## Calponin (cnn2), Danio rerio

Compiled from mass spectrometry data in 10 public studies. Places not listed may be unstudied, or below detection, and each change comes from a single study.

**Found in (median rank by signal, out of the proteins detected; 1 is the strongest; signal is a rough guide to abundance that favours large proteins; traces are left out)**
- PAC2 cells	no. 560 of 6400 (1 study)
- embryo	no. 920 of 7700 (1 study)
- larval trunk	no. 920 of 5700 (1 study)
- heart atrium	no. 410 of 830 (1 study)
- endothelial cells	no. 700 of 2000 (1 study)
- larva	no. 1400 of 6000 (1 study)
- atrium	no. 1800 of 5300 (1 study)
- ventricle	no. 1800 of 5000 (1 study)
- eye	no. 1600 of 2700 (1 study)
- liver	no. 2300 of 5200 (1 study)
- sperm	no. 2600 of 4700 (1 study)

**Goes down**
- zebrafish PAC2 embryonic cell line cultured cells | day 28 (late stationary phase) vs day 4 (early exponential phase) | 1.6x (n=3)